## CAR 4:0;OH

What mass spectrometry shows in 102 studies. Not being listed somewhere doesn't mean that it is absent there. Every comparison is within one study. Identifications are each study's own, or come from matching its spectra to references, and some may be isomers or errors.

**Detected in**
* blood plasma (Homo sapiens)	16 studies
* liver (Mus musculus)	8 studies
* blood serum (Mus musculus)	8 studies
* blood plasma (Mus musculus)	6 studies
* heart (Mus musculus)	5 studies
* blood serum (Homo sapiens)	3 studies
* brain (Mus musculus)	3 studies
* feces (Mus musculus)	3 studies
* cecal contents (Mus musculus)	3 studies
* blood plasma (Rattus norvegicus)	3 studies
* skeletal muscle (Bos taurus)	2 studies
* larva (Danio rerio)	2 studies
* cerebrospinal fluid (Homo sapiens)	2 studies
* platelets (Homo sapiens)	2 studies
* urine (Homo sapiens)	2 studies
* kidney (Mus musculus)	2 studies
* colon contents (Mus musculus)	2 studies
* right ventricle (Ovis aries)	2 studies
* right ventricle (Rattus norvegicus)	2 studies
* liver (Rattus norvegicus)	2 studies
* feces (microbial community with Homo sapiens)	2 studies
* MDCK cells (Canis lupus familiaris)	1 study
* blood serum (Homo sapiens with Plasmodium falciparum)	1 study
* fibroblasts (Homo sapiens)	1 study
* MCF7 cells (Homo sapiens)	1 study
* jejunum lumen (Homo sapiens)	1 study
* melanoma xenograft tumor (Homo sapiens with Mus musculus)	1 study
* HOG cells (Homo sapiens)	1 study
* feces (Homo sapiens)	1 study
* neutrophils (Homo sapiens)	1 study
* thyroid (Homo sapiens)	1 study
* fallopian tube epithelial cells (Homo sapiens)	1 study
* ovarian cancer cells (Homo sapiens)	1 study
* left ventricle (Homo sapiens)	1 study
* CD8 CAR-T cells (Homo sapiens)	1 study
* iPSC-derived microglia (Homo sapiens)	1 study
* blood (Homo sapiens)	1 study
* vitreous humor (Homo sapiens)	1 study
* A375 cells (Homo sapiens)	1 study
* A375-VR cells (Homo sapiens)	1 study
* red blood cells (Homo sapiens)	1 study
* MDS-L cells (Homo sapiens)	1 study
* skeletal muscle (Mus musculus)	1 study
* soft tissue sarcoma (Mus musculus)	1 study
* blood plasma (Mus musculus with Plasmodium chabaudi)	1 study
* peritoneal macrophages (Mus musculus)	1 study
* red blood cells (Mus musculus)	1 study
* duodenum (Mus musculus)	1 study
* cecum (Mus musculus)	1 study
* intestinal epithelial cells (Mus musculus)	1 study
* lung (Mus musculus)	1 study
* mesenchymal stem cells (Mus musculus)	1 study
* spleen B cells (Mus musculus)	1 study
* macrophages (Mus musculus)	1 study
* blood CD8+ T cells (Mus musculus)	1 study
* spleen and lymph node CD8+ T cells (Mus musculus)	1 study
* large intestine contents (Mus musculus)	1 study
* large intestine contents (Mus musculus with Eggerthella lenta)	1 study
* small intestine contents (Mus musculus)	1 study
* small intestine contents (Mus musculus with Eggerthella lenta)	1 study
* hippocampus (Mus musculus)	1 study
* peripheral blood mononuclear cells (Mus musculus)	1 study
* spleen macrophages (Mus musculus)	1 study
* liver macrophages (Mus musculus)	1 study
* cultured kidney cells (Mus musculus)	1 study
* small intestine (Mus musculus)	1 study
* colon mucosa (Mus musculus)	1 study
* CAR-T cells (Mus musculus)	1 study
* CD8 CAR-T cells (Mus musculus)	1 study
* stomach contents (Mus musculus)	1 study
* proximal small intestine contents (Mus musculus)	1 study
* mid small intestine contents (Mus musculus)	1 study
* distal small intestine contents (Mus musculus)	1 study
* spleen (Mus musculus)	1 study
* bone marrow-derived macrophages (Mus musculus)	1 study
* bone marrow-derived macrophages (Mus musculus with Escherichia coli)	1 study
* cerebral cortex (Mus musculus)	1 study
* gastrocnemius muscle (Mus musculus)	1 study
* CD4+ T cells (Mus musculus)	1 study
* small cell lung cancer cells (Mus musculus)	1 study
* CD8+ T cells (Mus musculus)	1 study
* infected red blood cells (Plasmodium falciparum with Homo sapiens)	1 study
* blood serum (Rattus norvegicus)	1 study
* hippocampus (Rattus norvegicus)	1 study
* cortex (Rattus norvegicus)	1 study
* hypothalamus (Rattus norvegicus)	1 study
* gastrocnemius muscle (Rattus norvegicus)	1 study
* skeletal muscle (vastus lateralis) (Rattus norvegicus)	1 study
* heart (Rattus norvegicus)	1 study
* kidney (Rattus norvegicus)	1 study
* adrenal gland (Rattus norvegicus)	1 study
* colon (Rattus norvegicus)	1 study
* spleen (Rattus norvegicus)	1 study
* ovary (Rattus norvegicus)	1 study
* lung (Rattus norvegicus)	1 study
* small intestine (Rattus norvegicus)	1 study
* brown adipose tissue (Rattus norvegicus)	1 study
* white adipose tissue (Rattus norvegicus)	1 study
* vena cava (Rattus norvegicus)	1 study
* feces (microbial community with Mus musculus)	1 study
* small intestine lumen (microbial community with Homo sapiens)	1 study
* stool (microbial community with Homo sapiens)	1 study

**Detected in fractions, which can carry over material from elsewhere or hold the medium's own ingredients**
* cultured cells, ethyl acetate extract of culture broth (Escherichia coli)	1 study
* HT-29 cells, culture medium (Homo sapiens)	1 study
* Caco-2 cells, culture medium (Homo sapiens)	1 study
* culture medium (Homo sapiens)	1 study
* heart interstitial fluid, interstitial fluid (Mus musculus)	1 study
* kidney interstitial fluid, interstitial fluid (Mus musculus)	1 study
* liver interstitial fluid, interstitial fluid (Mus musculus)	1 study
* lung interstitial fluid, interstitial fluid (Mus musculus)	1 study
* mesenchymal stem cells, cytosol (Mus musculus)	1 study
* mesenchymal stem cells, mitochondria (Mus musculus)	1 study

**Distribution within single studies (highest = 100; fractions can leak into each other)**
* Mus musculus: medulla 100, basal ganglia 100, hypothalamus 99, midbrain 99, down to olfactory bulb 45
* Mus musculus: heart 100, liver 13, lung 12, kidney 11
* Mus musculus: heart interstitial fluid interstitial fluid 100, kidney interstitial fluid interstitial fluid 28, liver interstitial fluid interstitial fluid 25, lung interstitial fluid interstitial fluid 14

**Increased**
* obesity without neuropathy vs lean controls, in blood plasma of obese adults vs blood plasma of lean adults without neuropathy: 2.2-fold (n=43)
* obese with neuropathy vs lean controls, in blood plasma of obese adults vs blood plasma of lean adults without neuropathy: 2.2-fold (n=43)
* low-dose glucagon infusion 71 h vs before infusion, in blood plasma of healthy adults with overweight or obesity: 2-fold (n=11)
* high-dose glucagon infusion 71 h vs before infusion, in blood plasma of healthy adults with overweight or obesity: 4.1-fold (n=10)
* low-dose glucagon vs placebo, both at 71 h of infusion, in blood plasma of healthy adults with overweight or obesity: 2-fold (n=10)
* high-dose glucagon vs placebo, both at 71 h of infusion, in blood plasma of healthy adults with overweight or obesity: 3.7-fold (n=10)
* long-chain triglyceride ketogenic diet vs control diet, in plasma of mice bearing A375 human melanoma xenografts: 2.5-fold (n=11)
* LCT-MCT ketogenic diet vs control diet, in plasma of mice bearing A375 human melanoma xenografts: 3.2-fold (n=10)
* long-chain triglyceride ketogenic diet vs control diet, in plasma of mice bearing WM3000 human melanoma xenografts: 2.4-fold (n=12)
* LCT-MCT ketogenic diet vs control diet, in plasma of mice bearing WM3000 human melanoma xenografts: 5.3-fold (n=12); this study has 4 more such comparisons
* offspring high-fat diet vs control diet, mothers on control diet, in serum of adult male C57BL/6J mice: 2.5-fold (n=7)
* STZ plus high-fat diet (STAM) vs control at 7 weeks of age, in serum of male C57BL/6 STAM-model mice at 7 weeks of age: 2.1-fold (n=5)
* Th17 conditions vs no added cytokines, wild type, in in vitro differentiated CD4+ T cells from wild-type C57BL/6 mice: 2.6-fold (n=3)
* Pgd knockout vs Pgd flox/flox control, in activated splenic CD8+ T cells from mice, cultured 24 h with anti-CD3, anti-CD28 and IL-2: 1.5-fold (n=3)
* trisomy 21 vs euploid controls, in cerebrospinal fluid of people: 1.6-fold (n=50)
* Altered Schaedler flora colonization vs germ-free, in feces of adult male C57BL/6 mice: 3.7-fold (n=6)
* 11 Gy irradiation vs no irradiation, both iron-infused, in heart of adult mice: 2.2-fold (n=5)
* Dars2 knockout vs control, both Dars2 fl/fl mice given tamoxifen, in intestinal epithelial cells from the proximal small intestine of adult Dars2 fl/fl mice: 3.8-fold (n=8)
* ndufs2-/- vs wild type, in whole 7-day-old zebrafish larvae: 15-fold (n=3)
* GalNAc-siChREBP vs GalNAc-siCtrl, in liver of male obese-prone CD Sprague Dawley rats fed a high-fat/high-sucrose diet: 1.7-fold (n=4)
* long-chain triglyceride ketogenic diet vs control diet, in A375 human melanoma xenograft tumors in mice: 2.6-fold (n=12)
* LCT-MCT ketogenic diet vs control diet, in A375 human melanoma xenograft tumors in mice: 2.2-fold (n=10)
* long-chain triglyceride ketogenic diet vs control diet, in WM3000 human melanoma xenograft tumors in mice: 5.2-fold (n=12)
* LCT-MCT ketogenic diet vs control diet, in WM3000 human melanoma xenograft tumors in mice: 5.7-fold (n=12); this study has 4 more such comparisons

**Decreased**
* trisomy 21 vs euploid controls, in plasma from people: 2.4-fold (n=48)
* Day 2 vs Day 0 after enrollment, in EDTA plasma of adults with moderate to severe ARDS: 1.6-fold (n=130)
* amoxicillin vs vehicle, in luminal contents of the colon of C57BL/6 mice: 2.7-fold (n=5)
* amoxicillin vs vehicle, in luminal contents of the distal small intestine of C57BL/6 mice: 1.6-fold (n=6)
* specific pathogen free microbiota vs germ-free, in feces of adult male C57BL/6 mice: 2.1-fold (n=6)
* KPC tumor-bearing vs saline control, young mice, in gastrocnemius muscle of young (8-week-old) male mice: 2.3-fold (n=5)
* 8 weeks of endurance training vs sedentary control, in heart of adult male F344 rats: 2.2-fold (n=5)
* SLU-PP-915 vs vehicle, both after transverse aortic constriction, in heart tissue of mice: 12-fold (n=5)
* iron dextran infusion vs saline infusion, without irradiation, in liver of adult mice: 2-fold (n=4)
* hypoxia vs normoxia, in bone marrow mesenchymal stem cells from mouse, commercially obtained, cultured: 4.2-fold (n=4)
* hypoxia vs normoxia, in cytosolic fraction of mouse bone marrow mesenchymal stem cells, cultured: 6.9-fold (n=4)
* hypoxia vs normoxia, in mitochondrial fraction of mouse bone marrow mesenchymal stem cells, cultured: 7.4-fold (n=4)
* mFOLFIRINOX for 24 h vs vehicle, in human MiaPaCa-2 pancreatic cancer cells: 2.1-fold (n=3)
* 9 Gy irradiation vs not irradiated, after saline infusion, in red blood cells of mice: 1.6-fold (n=4)
* 10 Gy irradiation vs not irradiated, after saline infusion, in red blood cells of mice: 1.7-fold (n=4)
* 11 Gy irradiation vs not irradiated, after saline infusion, in red blood cells of mice: 1.8-fold (n=4)
* Berkeley sickle cell disease vs wild type, in CD11b-positive macrophages isolated from spleen of female mice: 3.4-fold (n=10)

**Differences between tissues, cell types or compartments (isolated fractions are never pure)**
* kidney vs heart, in Mus musculus: 12-fold lower (n=8)
* kidney vs heart interstitial fluid, in Mus musculus interstitial fluid: 4.4-fold lower (n=8)
* liver vs heart, in Mus musculus: 7.8-fold lower (n=8)
* liver vs heart interstitial fluid, in Mus musculus interstitial fluid: 5.8-fold lower (n=8)
* lung vs heart, in Mus musculus: 8-fold lower (n=7)
* lung vs heart interstitial fluid, in Mus musculus interstitial fluid: 5.3-fold lower (n=8)